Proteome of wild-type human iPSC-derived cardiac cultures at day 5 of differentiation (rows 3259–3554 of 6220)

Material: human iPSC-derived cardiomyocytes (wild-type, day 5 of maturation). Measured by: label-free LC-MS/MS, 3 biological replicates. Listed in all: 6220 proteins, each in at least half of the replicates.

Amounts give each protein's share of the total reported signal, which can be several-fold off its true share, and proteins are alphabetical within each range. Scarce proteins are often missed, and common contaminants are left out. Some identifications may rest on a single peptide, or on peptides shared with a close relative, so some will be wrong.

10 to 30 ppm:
• ABCB6
• ABCC1
• ABCF3
• ACAT1
• AGO3
• ALKBH7
• ANAPC1
• ANKLE2
• ANKMY2
• ANO10
• AP3S1
• APOBEC3C
• APPL2
• ARFGEF2
• ARHGEF40
• ARIH1
• ARMC8
• ARMCX1
• ARMCX4
• ASAH1
• ATAD1
• ATAD2
• ATG101
• ATG4B
• ATP6V0A2
• AURKB
• BAX
• BAZ2A
• BORCS7-ASMT
• BRD9
• BRK1
• BTBD1
• C17orf75
• CC2D1B
• CENPC
• CENPF
• CEP170
• CEP55
• CEP97
• CFL2
• CHCHD10
• CHMP5
• CHMP6
• COASY
• COG3
• COL4A2
• COQ5
• COQ7
• COQ8A
• CORO2A
• COX6A1
• COX6B1
• CRK
• CSNK1E
• CSNK1G2
• CSTF2T
• CTDP1
• CTNNAL1
• CXXC1
• CYB5R1
• CYP1B1
• DCK
• DEGS1
• DHX37
• DICER1
• DIDO1
• DLG5
• DNAH6
• DNAJA3
• DNAJC30
• DNAL4
• DPYSL5
• DYNC2H1
• DYNLL1
• EDF1
• EEF1AKMT1
• EIF2B1
• EIF4ENIF1
• EMC3
• EOMES
• EPM2AIP1
• ERAP1
• ERBB2
• ERLEC1
• ERLIN1
• F5H5P2 – 2-oxoisovalerate dehydrogenase subunit alpha
• FAF1
• FAM114A2
• FAM120B
• FAM20B
• FAM234A
• FAM91A1
• FANCD2
• FAR1
• FGD6
• FNTB
• FOLR1
• FOXK1
• FUT8
• GET4
• GFM2
• GGCX
• GINS3
• GLUL
• GOLGA5
• GOLPH3L
• GPT2
• GSDME
• GSTM3
• GTF2E1
• GTPBP6
• HECTD3
• HIBADH
• HIRA
• HLA-DQA1
• HMGB2
• HOOK2
• IDH3A
• IFT172
• IGLON5
• IL6ST
• IMPA2
• INIP
• INO80E
• ITPK1
• ITPR3
• KBTBD2
• KDM2B
• KHDC4
• KIF13B
• KIN
• KLHDC3
• KRR1
• KTI12
• LAMB2
• LAPTM4A
• LARP7
• LLGL2
• LRRC42
• LRRFIP2
• LXN
• MAP2K3
• MAP4K4
• MAPK9
• MARCHF5
• MCAT
• MCCC2
• MCRS1
• MED15
• MED16
• MED25
• MED6
• MEX3C
• MGME1
• MGRN1
• MID1IP1
• MIS18BP1
• MITD1
• MLLT1
• MPP2
• MPRIP
• MRGBP
• MRPL17
• MRPL46
• MRPS2
• MRPS34
• MYB
• MYL3
• MZT2B
• N4BP2
• NCAPG2
• NDC80
• NDRG3
• NDUFB5
• NDUFB8
• NEDD1
• NELFA
• NEMF
• NFS1
• NFYC
• NISCH
• NOP16
• NOP9
• NT5C3B
• NTPCR
• NUDT12
• NUDT9
• OSGEP
• OTUD6B
• P4HTM
• PARP16
• PARP2
• PBXIP1
• PCYT1B
• PDAP1
• PDRG1
• PDXP
• PEX13
• PFKFB2
• PGM2L1
• PI4K2A
• POGLUT2
• POLDIP2
• POLE3
• POM121C
• PPHLN1
• PPL
• PPM1F
• PREPL
• PRIM2
• PRKAB2
• PRRC2A
• PRRC2B
• PTER
• PUS7L
• PXK
• QTRT2
• RABIF
• RALGAPB
• RANBP9
• RBM19
• RBM47
• REPS1
• RHOG
• RNASET2
• RNF114
• RNGTT
• RPS29
• SAFB2
• SCFD2
• SEC24A
• SELENOT
• SETMAR
• SFRP1
• SHC1
• SLC25A10
• SLC25A11
• SLC25A22
• SLC30A5
• SLC30A9
• SMAD2
• SMC5
• SORL1
• SORT1
• SPATS2L
• SPECC1L
• SPHKAP
• SPOUT1
• SPPL2A
• SRGAP2
• STX16
• STXBP1
• STXBP4
• SVIL
• TAOK1
• TARS3
• TBC1D17
• TBC1D5
• TES
• TEX2
• TFIP11
• THNSL1
• TLK1
• TMED5
• TMEM87A
• TOMM5
• TPM2
• TRABD
• TRAPPC11
• TRAPPC5
• TRAPPC8
• TRIP13
• TTC17
• TTC28
• TTC9C
• TTK
• UBL7
• UBQLN2
• UNC45B
• UTP14A
• VAT1L
• WASHC3
• WDR36
• WDR46
• WRN
• XPNPEP3
• XPOT
• YIF1B
• YRDC
• ZC3H18
• ZC4H2
• ZCRB1
• ZMYND11
• ZNF618
• ZNHIT6
• ZWILCH